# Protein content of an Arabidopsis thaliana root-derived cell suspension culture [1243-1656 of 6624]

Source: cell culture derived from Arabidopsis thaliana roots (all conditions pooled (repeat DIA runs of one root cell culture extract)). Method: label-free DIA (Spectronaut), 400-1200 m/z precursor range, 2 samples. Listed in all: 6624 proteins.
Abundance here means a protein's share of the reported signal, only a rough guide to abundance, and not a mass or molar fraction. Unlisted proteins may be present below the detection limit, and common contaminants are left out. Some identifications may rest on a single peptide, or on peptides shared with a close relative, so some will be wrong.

EXO70A1 (Exocyst complex component EXO70A1): 0.017%; ACS (Acetyl-coenzyme A synthetase, chloroplastic/glyoxysomal): 0.017%; At4g16800 (Probable enoyl-CoA hydratase 2, mitochondrial): 0.017%; UBA2 (Ubiquitin-activating enzyme E1 2): 0.017%; SAR1A (Small COPII coat GTPase SAR1A): 0.017%; CYP20-3 (Peptidyl-prolyl cis-trans isomerase CYP20-3, chloroplastic): 0.017%; RPN1B (26S proteasome non-ATPase regulatory subunit 2 homolog B): 0.017%; NUP155 (Nuclear pore complex protein NUP155): 0.016%; PATL6 (Patellin-6): 0.016%; At2g35605 ((thale cress) hypothetical protein): 0.016%; ISU1 (Iron-sulfur cluster assembly protein 1): 0.016%; LRR-RLK (Probable leucine-rich repeat receptor-like serine/threonine-protein kinase At3g14840): 0.016%; CYC1-2 (Cytochrome c1 2, heme protein, mitochondrial): 0.016%; CLO (110 kDa U5 small nuclear ribonucleoprotein component CLO): 0.016%; At1g26460 (Pentatricopeptide repeat-containing protein At1g26460, mitochondrial): 0.016%; At3g03920 (Putative H/ACA ribonucleoprotein complex subunit 1-like protein 1): 0.016%; At3g04600 (Tryptophan--tRNA ligase, cytoplasmic): 0.016%; At1g14210 (Uncharacterized protein): 0.016%.
At3g18280 ((thale cress) hypothetical protein): 0.016%; PUX4 (Plant UBX domain-containing protein 4): 0.016%; AT1G36390.1: 0.016%; IMPDH (Inosine-5'-monophosphate dehydrogenase 1): 0.016%; At3g60450 (Phosphoglycerate mutase family protein): 0.016%; OASC (Cysteine synthase, mitochondrial): 0.016%; AMPD (AMP deaminase): 0.016%; OSCA3.1 (Hyperosmolality-gated Ca2+ permeable channel 3.1): 0.016%; TOM20-3 (Mitochondrial import receptor subunit TOM20-3): 0.016%; SPS2 (Probable sucrose-phosphate synthase 2): 0.016%; BCCP2 (Biotin carboxyl carrier protein of acetyl-CoA carboxylase 2, chloroplastic): 0.016%; ERF1-2 (Eukaryotic peptide chain release factor subunit 1-2): 0.016%; At2g03510 (Expressed protein): 0.016%; At1g79010 (NADH dehydrogenase [ubiquinone] iron-sulfur protein 8-A, mitochondrial): 0.016%; IAR4 (Pyruvate dehydrogenase E1 component subunit alpha-2, mitochondrial): 0.016%; APX3 (L-ascorbate peroxidase 3): 0.016%; ENODL17 (Early nodulin-like protein 17): 0.016%; PUMY (Pseudouridine-5'-phosphate glycosidase): 0.016%.
PUX8 (Plant UBX domain-containing protein 8): 0.016%; HMGB3 (High mobility group B protein 3): 0.016%; PPR336 (Small ribosomal subunit protein mS86 (rPPR1)): 0.016%; At4g24330 (At4g24330): 0.016%; At1g43910 (AAA-ATPase At1g43910): 0.016%; BTR1 (Protein BTR1): 0.016%; EXPA4 (Expansin-A4): 0.016%; ADK2 (Adenylate kinase 3): 0.016%; NAA25 (N-terminal acetyltransferase B complex auxiliary subunit NAA25): 0.016%; TPR2 (Topless-related protein 2): 0.016%; MOS11 (Protein MODIFIER OF SNC1 11): 0.016%; AT5G62350.1: 0.016%; TIM22-2 (Chloroplastic import inner membrane translocase subunit TIM22-2): 0.016%; At4g35850 (Pentatricopeptide repeat-containing protein At4g35850, mitochondrial): 0.016%; At5g28740 (Uncharacterized protein): 0.016%; At4g39150 (AT4g39150/T22F8_50): 0.016%; SRS7 (Protein SHI RELATED SEQUENCE 7): 0.016%; CAC3 (Acetyl-coenzyme A carboxylase carboxyl transferase subunit alpha, chloroplastic): 0.016%.
At2g37690 (phosphoribosylaminoimidazole carboxylase): 0.016%; At3g25290 (Cytochrome b561 and DOMON domain-containing protein At3g25290): 0.016%; LON1 (Lon protease homolog 1, mitochondrial): 0.016%; At4g20820 (Berberine bridge enzyme-like 18): 0.016%, seen in 1 of 2; SC35 (Serine/arginine-rich splicing factor SC35): 0.016%; MPPalpha2 (Probable mitochondrial-processing peptidase subunit alpha-2, chloroplastic/mitochondrial): 0.016%; MUR1 (GDP-mannose 4,6 dehydratase 2): 0.016%; VP22-1 (Vacuolar protein sorting-associated protein 22 homolog 1): 0.016%, seen in 1 of 2; EIF6-2 (Eukaryotic translation initiation factor 6-2): 0.016%; At3g05500 (REF/SRPP-like protein At3g05500): 0.016%; CSN1 (COP9 signalosome complex subunit 1): 0.016%; ILA (Protein ILITYHIA): 0.016%; HEXO1 (Beta-hexosaminidase 1): 0.016%; MORF1 (Multiple organellar RNA editing factor 1, mitochondrial): 0.016%; TIC110 (Protein TIC110, chloroplastic): 0.016%; CAS (Exportin-2): 0.016%; AT3G15480.1: 0.016%; At1g27090 ((thale cress) hypothetical protein): 0.016%.
RHM1 (Trifunctional UDP-glucose 4,6-dehydratase/UDP-4-keto-6-deoxy-D-glucose 3,5-epimerase/UDP-4-keto-L-rhamnose-reductase RHM1): 0.016%; At1g60995 (Membralin-like protein At1g60995): 0.016%; KIN7N (Kinesin-like protein KIN-7N): 0.016%; At5g64270 (Nuclear protein-like): 0.016%; RS41 (Serine/arginine-rich splicing factor RS41): 0.016%; UPL1 (E3 ubiquitin-protein ligase UPL1): 0.016%; PER69 (Peroxidase 69): 0.015%; NFYB1 (Nuclear transcription factor Y subunit B-1): 0.015%; AT5G60160.1: 0.015%; DRP2A (Dynamin-2A): 0.015%; At1g14650 (Probable splicing factor 3A subunit 1): 0.015%; At5g05010 (Coatomer subunit delta): 0.015%; RER3 (Protein RETICULATA-RELATED 3, chloroplastic): 0.015%; VPS60-2 (Vacuolar protein sorting-associated protein 60.2): 0.015%; At2g46540 (At2g46540/F11C10.23): 0.015%; SSL5 (Protein STRICTOSIDINE SYNTHASE-LIKE 5): 0.015%; VHA-B2 (V-type proton ATPase subunit B2): 0.015%; PUX5 (Plant UBX domain-containing protein 5): 0.015%.
GER2 (Putative GDP-L-fucose synthase 2): 0.015%; G6PD2 (Glucose-6-phosphate 1-dehydrogenase 2, chloroplastic): 0.015%; AT5G56350.1: 0.015%; IWS1 (Protein IWS1 homolog 1): 0.015%; CSP3 (Cold shock domain-containing protein 3): 0.015%; FAB2 (Stearoyl-[acyl-carrier-protein] 9-desaturase 7, chloroplastic): 0.015%; GLO5 (Glycolate oxidase 3): 0.015%; RPN5B (26S proteasome non-ATPase regulatory subunit 12 homolog B): 0.015%; At2g37020 (Translin family protein): 0.015%; At3g23600 (Dienelactone hydrolase domain-containing protein): 0.015%; At3g15090 (AT3g15090/K15M2_24): 0.015%; PFD2 (Prefoldin subunit 2): 0.015%; SDH (Sorbitol dehydrogenase): 0.015%; STKL1 (Transcription factor STKL1): 0.015%; NUP62 (Nuclear pore complex protein NUP62): 0.015%; NFYC9 (Nuclear transcription factor Y subunit C-9): 0.015%; ABCE2 (ABC transporter E family member 2): 0.015%; At5g28840 (GDP-mannose 3,5-epimerase): 0.015%.
FLA7 (Fasciclin-like arabinogalactan protein 7): 0.015%; AP2M (AP-2 complex subunit mu): 0.015%; At2g47710 (Adenine nucleotide alpha hydrolases-like superfamily protein): 0.015%; AGO4 (Protein argonaute 4): 0.015%; NMT1 (Glycylpeptide N-tetradecanoyltransferase 1): 0.015%; UKL2 (Uridine/cytidine kinase UKL1, chloroplastic): 0.015%; RIN1 (RuvB-like protein 1): 0.015%; PP2AA3 (Serine/threonine-protein phosphatase 2A 65 kDa regulatory subunit A gamma isoform): 0.015%; At2g40660 (Nucleic acid-binding, OB-fold-like protein): 0.015%; OTU5 (OVARIAN TUMOR DOMAIN-containing deubiquitinating enzyme 5): 0.015%; RS2Z33 (Serine/arginine-rich splicing factor RS2Z33): 0.015%; PUR7 (Phosphoribosylaminoimidazole-succinocarboxamide synthase, chloroplastic): 0.015%; TFCA (Tubulin-folding cofactor A): 0.015%; At4g32285 (Probable clathrin assembly protein At4g32285): 0.015%; At5g20940 (beta-glucosidase): 0.015%; SPT16 (FACT complex subunit SPT16): 0.015%; FAX2 (Protein FATTY ACID EXPORT 2, chloroplastic): 0.015%; ASE1 (Amidophosphoribosyltransferase 1, chloroplastic): 0.015%.
RPP8L4 (Probable disease resistance RPP8-like protein 4): 0.015%; FAX3 (Protein FATTY ACID EXPORT 3, chloroplastic): 0.015%; RPL37A/RPL37B/RPL37C (Large ribosomal subunit protein eL37z): 0.015%; At2g36580 (Pyruvate kinase): 0.015%; ANN4 (Annexin D4): 0.015%; TIC20-II (Protein TIC 20-II, chloroplastic): 0.015%; CYTB5-D (Cytochrome B5 isoform D): 0.015%; LTA2 (Dihydrolipoyllysine-residue acetyltransferase component 4 of pyruvate dehydrogenase complex, chloroplastic): 0.015%; At5g38830 (Cysteine--tRNA ligase 2, cytoplasmic): 0.015%; FYPP1 (Phytochrome-associated serine/threonine-protein phosphatase 1): 0.015%; At4g26870 (Aspartate--tRNA ligase 1, cytoplasmic): 0.015%; RANBP1C (Ran-binding protein 1 homolog c): 0.015%; ACR12 (ACT domain-containing protein ACR12): 0.015%; PRS4 (Ribose-phosphate pyrophosphokinase 4): 0.015%; FIB2 (rRNA 2'-O-methyltransferase fibrillarin 2): 0.015%; MPC4 (Mitochondrial pyruvate carrier 4): 0.015%; RBG3 (Glycine-rich RNA-binding protein 3, mitochondrial): 0.015%; ATRX (Protein CHROMATIN REMODELING 20): 0.015%.
RPS21B (Small ribosomal subunit protein eS21z): 0.015%; DBP (Remorin): 0.015%; At2g20490 (H/ACA ribonucleoprotein complex subunit 3-like protein): 0.015%; ECA4 (Calcium-transporting ATPase 4, endoplasmic reticulum-type): 0.015%; At4g30330 (Small nuclear ribonucleoprotein E): 0.015%; EXLA3 (Expansin-like A3): 0.015%; GNAT8 (GCN5-related N-acetyltransferase 8): 0.015%; HMT-2 (Homocysteine S-methyltransferase 2): 0.015%; RH6 (DEAD-box ATP-dependent RNA helicase 6): 0.015%; At1g80890 ((thale cress) hypothetical protein): 0.015%; PP2A3 (Serine/threonine-protein phosphatase PP2A-3 catalytic subunit): 0.015%; RPL13AD (Large ribosomal subunit protein uL13w): 0.015%; At4g10955 (GDSL esterase/lipase At4g10955): 0.015%; ABA2 (Xanthoxin dehydrogenase): 0.015%; NIT4 (Bifunctional nitrilase/nitrile hydratase NIT4): 0.014%; NHD1 (Sodium/proton antiporter 1): 0.014%; ACA8 (Calcium-transporting ATPase 8, plasma membrane-type): 0.014%; At2g21250 (NAD(P)-linked oxidoreductase superfamily protein): 0.014%.
At5g61310 (Probable cytochrome c oxidase subunit 5C-3): 0.014%; FIP1 (GEM-like protein 1): 0.014%; PPA1 (Soluble inorganic pyrophosphatase 1): 0.014%; At3g17500 (Putative F-box protein At3g17500): 0.014%; RLP4 (Receptor-like protein 4): 0.014%; AT5G08060.1: 0.014%; SMD3A (Small nuclear ribonucleoprotein SmD3a): 0.014%; ORRM2 (Organelle RRM domain-containing protein 2, mitochondrial): 0.014%; GAPA1 (Glyceraldehyde-3-phosphate dehydrogenase GAPA1, chloroplastic): 0.014%; GSTU24 (Glutathione S-transferase U24): 0.014%; At1g64880 (S5 DRBM domain-containing protein): 0.014%; REC1 (Protein REDUCED CHLOROPLAST COVERAGE 1): 0.014%; At3g12260 (NADH dehydrogenase [ubiquinone] 1 alpha subcomplex subunit 6): 0.014%; EOL1 (ETO1-like protein 1): 0.014%; MSI4 (WD-40 repeat-containing protein MSI4): 0.014%; At4g33360 (Uncharacterized protein At4g33360): 0.014%; BIG3 (Brefeldin A-inhibited guanine nucleotide-exchange protein 3): 0.014%; At5g67630 (RuvB-like helicase): 0.014%.
PDF2.2 (Defensin-like protein 2): 0.014%; FLA1 (Fasciclin-like arabinogalactan protein 1): 0.014%; FACE1 (CAAX prenyl protease 1 homolog): 0.014%; At3g49140 (Uncharacterized protein At3g49140): 0.014%; CAP1 (Cyclase-associated protein 1): 0.014%; At2g21620 ((thale cress) hypothetical protein): 0.014%; GDCST (Aminomethyltransferase, mitochondrial): 0.014%; MRF1 (MA3 DOMAIN-CONTAINING TRANSLATION REGULATORY FACTOR 1): 0.014%; AT4G15840.1: 0.014%; RS40 (Serine/arginine-rich splicing factor RS40): 0.014%; At1g64650 (Molybdate-anion transporter): 0.014%; At1g29850 (Uncharacterized protein): 0.014%; PCNA2 (Proliferating cell nuclear antigen 2): 0.014%; GSTU25 (Glutathione S-transferase U25): 0.014%; MOS4 (Pre-mRNA-splicing factor SPF27 homolog): 0.014%; EPSIN2 (Clathrin interactor EPSIN 2): 0.014%; FKBP15-1 (Peptidyl-prolyl cis-trans isomerase FKBP15-1): 0.014%; ACBP4 (Acyl-CoA-binding domain-containing protein 4): 0.014%.
At1g12460 (Probable LRR receptor-like serine/threonine-protein kinase At1g12460): 0.014%; NUDT7 (Nudix hydrolase 7): 0.014%; RPL32B (Large ribosomal subunit protein eL32y): 0.014%; At1g64430 (AT1G64430 protein): 0.014%; At4g21570 (Organic solute transporter ostalpha protein (DUF300)): 0.014%; PRP19A (Pre-mRNA-processing factor 19 homolog 1): 0.014%; VRN1 (B3 domain-containing transcription factor VRN1): 0.014%; LSM7 (Sm-like protein LSM7): 0.014%; NRPB5A (DNA-directed RNA polymerases II and IV subunit 5A): 0.014%; LYSA2 (Diaminopimelate decarboxylase 2, chloroplastic): 0.014%; TIM13 (Mitochondrial import inner membrane translocase subunit TIM13): 0.014%; RPS3C (Small ribosomal subunit protein uS3x): 0.014%; RPL19A (Large ribosomal subunit protein eL19x): 0.014%; HDA15 (Histone deacetylase 15): 0.014%; AKR4C8 (Aldo-keto reductase family 4 member C8): 0.014%; At1g06550 (3-hydroxyisobutyryl-CoA hydrolase-like protein 5): 0.014%; At4g19880 (Uncharacterized protein At4g19880): 0.014%; PIP2-1 (Aquaporin PIP2-1): 0.014%.
ACR4 (Serine/threonine-protein kinase-like protein ACR4): 0.014%; At4g29680 (Alkaline-phosphatase-like family protein): 0.014%; PGK1 (Phosphoglycerate kinase 1, chloroplastic): 0.014%; At1g61730 (Probable transcription factor At1g61730): 0.014%; AT3G52230.1: 0.014%; PCN (WD repeat-containing protein PCN): 0.014%; At3g07470 (DUF538 family protein): 0.014%; ALY4 (THO complex subunit 4D): 0.014%; At3g21140 (Pyridoxamine 5'-phosphate oxidase family protein): 0.014%; DDI1 (Protein DNA-DAMAGE INDUCIBLE 1): 0.014%; At1g60420 (Probable nucleoredoxin 1): 0.014%; CSN4 (COP9 signalosome complex subunit 4): 0.014%; At4g39840 (Cell wall integrity/stress response component-like protein): 0.014%; FER4 (Ferritin-4, chloroplastic): 0.014%; STL2P (SEC12-like protein 2): 0.014%; ATS3B (Embryo-specific protein ATS3B): 0.014%; PYR4 (Dihydroorotase, mitochondrial): 0.014%; IYO (Transcriptional elongation regulator MINIYO): 0.014%.
RBP45A (Polyadenylate-binding protein RBP45A): 0.014%; GRXS17 (Monothiol glutaredoxin-S17): 0.014%; FAB1C (Putative 1-phosphatidylinositol-3-phosphate 5-kinase FAB1C): 0.014%; SEC5B (Exocyst complex component SEC5B): 0.014%; RBP47C' (Polyadenylate-binding protein RBP47C'): 0.014%; HISN2 (Histidine biosynthesis bifunctional protein hisIE, chloroplastic): 0.014%; At1g22060 (Sporulation-specific protein): 0.014%; HEL (Hevein-like preproprotein): 0.014%; APP1 (Aminopeptidase P1): 0.014%; At5g11420 (BIIDXI-like protein At5g11420): 0.014%, seen in 1 of 2; PDF1 (Protodermal factor 1): 0.014%; PER66 (Peroxidase 66): 0.014%; PME24 (Putative pectinesterase/pectinesterase inhibitor 24): 0.014%; UXS4 (UDP-glucuronic acid decarboxylase 4): 0.014%; At1g20050 (Probable 3-beta-hydroxysteroid-Delta(8),Delta(7)-isomerase): 0.014%; SMT2 (24-methylenesterol C-methyltransferase 2): 0.014%; TOL1 (TOM1-like protein 1): 0.014%; RD22 (BURP domain protein RD22): 0.014%.
PROC1 (Pyrroline-5-carboxylate reductase): 0.014%; HSR4 (Protein HYPER-SENSITIVITY-RELATED 4): 0.014%; PDH-E1 BETA (Pyruvate dehydrogenase E1 component subunit beta-2, chloroplastic): 0.014%; At4g12130 (Putative transferase At4g12130, mitochondrial): 0.013%; DAD1 (Dolichyl-diphosphooligosaccharide--protein glycosyltransferase subunit DAD1): 0.013%; AT1G48620.1: 0.013%; EXL3 (Protein EXORDIUM-like 3): 0.013%; BT1 (Adenine nucleotide transporter BT1, chloroplastic/mitochondrial): 0.013%; PER8 (Peroxidase 8): 0.013%; ALDH3F1 (Aldehyde dehydrogenase family 3 member F1): 0.013%; KDSB (3-deoxy-manno-octulosonate cytidylyltransferase, mitochondrial): 0.013%; SYP121 (Syntaxin-121): 0.013%; AAO2 (Indole-3-acetaldehyde oxidase): 0.013%; At3g22220 (HAT transposon superfamily): 0.013%; PDH-E1 ALPHA (Pyruvate dehydrogenase E1 component subunit alpha-3, chloroplastic): 0.013%; At1g63810 (Nucleolar protein): 0.013%; At4g08520 (Coatomer subunit zeta-3): 0.013%; At4g24340 (At4g24340): 0.013%.
At5g11010 (Polynucleotide 5'-hydroxyl-kinase NOL9): 0.013%; FOLD4 (Bifunctional protein FolD 4, chloroplastic): 0.013%; TMN8 (Transmembrane 9 superfamily member 8): 0.013%; VAL1 (B3 domain-containing transcription repressor VAL1): 0.013%; At2g45640 (Histone deacetylase complex subunit SAP18): 0.013%; DEK3 (DEK domain-containing chromatin-associated protein 3): 0.013%; BXL6 (Probable beta-D-xylosidase 6): 0.013%; CAD1 (Probable cinnamyl alcohol dehydrogenase 1): 0.013%; NCL (Sodium/calcium exchanger NCL): 0.013%; At2g32520 (Alpha/beta-Hydrolases superfamily protein): 0.013%; RLK902 (Probable inactive receptor kinase RLK902): 0.013%; SCAMP3 (Secretory carrier-associated membrane protein 3): 0.013%; At5g54750 (Trafficking protein particle complex subunit): 0.013%; At1g09310 (T31J12.3 protein): 0.013%; MAP65-1 (65-kDa microtubule-associated protein 1): 0.013%; At5g23400 ((thale cress) hypothetical protein): 0.013%; At4g37210 (Tetratricopeptide SHNi-TPR domain-containing protein): 0.013%; RANBP1B (Ran-binding protein 1 homolog b): 0.013%.
At1g67785 (Uncharacterized protein At1g67785): 0.013%; BRR2B (DExH-box ATP-dependent RNA helicase DExH13): 0.013%; AAC3 (ADP,ATP carrier protein 3, mitochondrial): 0.013%; UEV1D (Ubiquitin-conjugating enzyme E2 variant 1D): 0.013%; BSL3 (Serine/threonine-protein phosphatase BSL3): 0.013%; AT1G67630.1: 0.013%; EIF(ISO)4E (Eukaryotic translation initiation factor isoform 4E): 0.013%; At2g43610 (Endochitinase At2g43610): 0.013%; SMC1 (Structural maintenance of chromosomes protein 1): 0.013%; At2g40290 (Eukaryotic translation initiation factor 2 subunit alpha homolog): 0.013%; At2g18690 (Transmembrane protein): 0.013%; PBE1 (Proteasome subunit beta type-5-A): 0.013%; At2g33840 (Tyrosine--tRNA ligase 1, cytoplasmic): 0.013%; ASB1 (Anthranilate synthase beta subunit 1, chloroplastic): 0.013%; BUB3.1 (Mitotic checkpoint protein BUB3.1): 0.013%; GSA2 (Glutamate-1-semialdehyde 2,1-aminomutase 2, chloroplastic): 0.013%; RPL28A (Large ribosomal subunit protein eL28z): 0.013%; GA2 (Ent-kaur-16-ene synthase, chloroplastic): 0.013%.
XTH19 (Xyloglucan endotransglucosylase/hydrolase protein 19): 0.013%; At5g63680 (Pyruvate kinase): 0.013%; PHS2 (Alpha-glucan phosphorylase 2, cytosolic): 0.013%; At1g16210 (Coiled-coil domain-containing protein): 0.013%; At4g28400 (Probable protein phosphatase 2C 58): 0.013%; At1g48750 ((thale cress) hypothetical protein): 0.013%; GLDH (L-galactono-1,4-lactone dehydrogenase, mitochondrial): 0.013%; COG4 (Conserved oligomeric Golgi complex subunit 4): 0.013%; FKBP53 (Peptidyl-prolyl cis-trans isomerase FKBP53): 0.013%; At5g48960 (HAD-superfamily hydrolase, subfamily IG, 5'-nucleotidase): 0.013%; ADNT1 (Mitochondrial adenine nucleotide transporter ADNT1): 0.013%; At3g48140 ((thale cress) hypothetical protein): 0.013%; ATO (Splicing factor SF3a60 homolog): 0.013%; NLP3 (Omega-amidase, chloroplastic): 0.013%; RPS11C (Small ribosomal subunit protein uS17x): 0.013%; AT4G38350.1: 0.013%; RPS2C (Small ribosomal subunit protein uS5x): 0.013%; SRC2 (Protein SRC2 homolog): 0.013%.
TPR3 (Topless-related protein 3): 0.013%; At1g12775 (Pentatricopeptide repeat-containing protein At1g12775, mitochondrial): 0.013%; OEP24B (Outer envelope pore protein 24B, chloroplastic): 0.013%; At3g26720 (Alpha-mannosidase At3g26720): 0.013%; RPI3 (Probable ribose-5-phosphate isomerase 3, chloroplastic): 0.013%; RABF2A (Ras-related protein RABF2a): 0.013%; ACX1 (Peroxisomal acyl-coenzyme A oxidase 1): 0.013%; At3g54760 (Dentin sialophosphoprotein-like protein): 0.013%; At1g12200 (Flavin-containing monooxygenase FMO GS-OX-like 2): 0.013%; VCC (Protein VASCULATURE COMPLEXITY AND CONNECTIVITY): 0.013%; AT5G17710.1: 0.013%; RPL12B (Large ribosomal subunit protein uL11y): 0.013%, seen in 1 of 2; AOX1A (Ubiquinol oxidase 1a, mitochondrial): 0.013%; C/VIF1 (Cell wall / vacuolar inhibitor of fructosidase 1): 0.013%; SOT16 (Cytosolic sulfotransferase 16): 0.013%; PAE7 (Pectin acetylesterase 7): 0.013%; TAF15B (Transcription initiation factor TFIID subunit 15b): 0.013%; ALMT5 (Aluminum-activated malate transporter 5): 0.013%.
At1g66080 (Uncharacterized protein): 0.013%; ELF5A-3 (Eukaryotic translation initiation factor 5A-3): 0.013%; At4g09670 (Uncharacterized oxidoreductase At4g09670): 0.013%; PFK5 (ATP-dependent 6-phosphofructokinase 5, chloroplastic): 0.013%; ALEU (Thiol protease aleurain): 0.013%; AT5G41970.1: 0.013%; At5g42570 (Endoplasmic reticulum transmembrane protein): 0.013%; At1g14620 (Large ribosomal subunit protein mL46): 0.013%; OST1A (Dolichyl-diphosphooligosaccharide--protein glycosyltransferase subunit 1A): 0.013%; At2g34740 (Probable protein phosphatase 2C 28): 0.013%; GGCT2;2/GGCT2;1 (Gamma-glutamylcyclotransferase 2-2): 0.013%; At3g02760 (Histidine--tRNA ligase, cytoplasmic): 0.013%; PREP1 (Presequence protease 1, chloroplastic/mitochondrial): 0.013%; NIR1 (Ferredoxin--nitrite reductase, chloroplastic): 0.013%; MSI2 (WD-40 repeat-containing protein MSI2): 0.013%; ERD14 (Dehydrin ERD14): 0.013%; At2g40560 (Protein kinase superfamily protein): 0.013%, seen in 1 of 2; KING1 (SNF1-related protein kinase regulatory subunit gamma-1): 0.013%.
ABCF1 (ABC transporter F family member 1): 0.013%; At3g62360 (Uncharacterized protein At3g62360): 0.013%; MLP31 (MLP-like protein 31): 0.013%; TIC32 (Short-chain dehydrogenase TIC 32, chloroplastic): 0.013%; VHA-F (V-type proton ATPase subunit F): 0.013%; DIR6 (Dirigent protein 6): 0.013%; At3g12050 (Uncharacterized protein At3g12050): 0.013%; CYT1 (Mannose-1-phosphate guanylyltransferase 1): 0.013%; BCA5 (Beta carbonic anhydrase 5, chloroplastic): 0.013%; PAP3 (Probable plastid-lipid-associated protein 3, chloroplastic): 0.012%; VHA-G2 (V-type proton ATPase subunit G2): 0.012%; At1g69510 (cAMP-regulated phosphoprotein 19-related protein): 0.012%; RBP47A (Polyadenylate-binding protein RBP47A): 0.012%; At3g52390 (At3g52390): 0.012%; AT5G36210.1: 0.012%; GAMMACA1 (Gamma carbonic anhydrase 1, mitochondrial): 0.012%; TOC34 (Translocase of chloroplast 34, chloroplastic): 0.012%; At5g19300 (At5g19300): 0.012%.
BIP2 (Heat shock 70 kDa protein BIP2): 0.012%; TKL-2 (Transketolase-2, chloroplastic): 0.012%; At3g18580 ((thale cress) hypothetical protein): 0.012%; CYP74A (Allene oxide synthase, chloroplastic): 0.012%; At1g52360 (Coatomer subunit beta'-2): 0.012%; At5g57330 (glucose-6-phosphate 1-epimerase): 0.012%; At5g17000 (2-alkenal reductase [NAD(P)(+)]): 0.012%; At1g30710 (Berberine bridge enzyme-like 9): 0.012%; PHOS34 (Universal stress protein PHOS34): 0.012%; PDX12 (Pyridoxal 5'-phosphate synthase-like subunit PDX1.2): 0.012%; LTPG6 (Non-specific lipid transfer protein GPI-anchored 6): 0.012%; TMN6 (Transmembrane 9 superfamily member 6): 0.012%; TIF3D1 (Eukaryotic translation initiation factor 3 subunit D): 0.012%; ECH (Golgi apparatus membrane protein-like protein ECHIDNA): 0.012%; MSI5 (WD-40 repeat-containing protein MSI5): 0.012%; At3g22520 (DUF7081 domain-containing protein): 0.012%; PDP3 (PWWP domain-containing protein 3): 0.012%; UBL5 (Ubiquitin-like protein 5): 0.012%.
CYP98A3 (Cytochrome P450 98A3): 0.012%; THA2 (Probable low-specificity L-threonine aldolase 2): 0.012%; GPAT4 (Glycerol-3-phosphate 2-O-acyltransferase 4): 0.012%; At2g41810 ((thale cress) hypothetical protein): 0.012%; UPL2 (E3 ubiquitin-protein ligase UPL2): 0.012%; PVA12 (Vesicle-associated protein 1-2): 0.012%; At4g08310 (AT4G08310 protein): 0.012%; AL4 (PHD finger protein ALFIN-LIKE 4): 0.012%; IDH5 (Isocitrate dehydrogenase [NAD] catalytic subunit 5, mitochondrial): 0.012%; AXR4 (Protein AUXIN RESPONSE 4): 0.012%; GB210 (Nuclear pore complex protein GP210): 0.012%; At3g28830 (Uncharacterized protein At3g28830): 0.012%, seen in 1 of 2; AKHSDH1 (Bifunctional aspartokinase/homoserine dehydrogenase 1, chloroplastic): 0.012%; At1g76810 (Translation initiation factor IF-2 like protein): 0.012%; At3g02200 (Eukaryotic translation initiation factor 3 subunit M): 0.012%; AIG2B (Protein AIG2 B): 0.012%; GH3.15 (Indole-3-acetic acid-amido synthetase GH3.15): 0.012%; RPT4A (26S proteasome regulatory subunit 10B homolog A): 0.012%.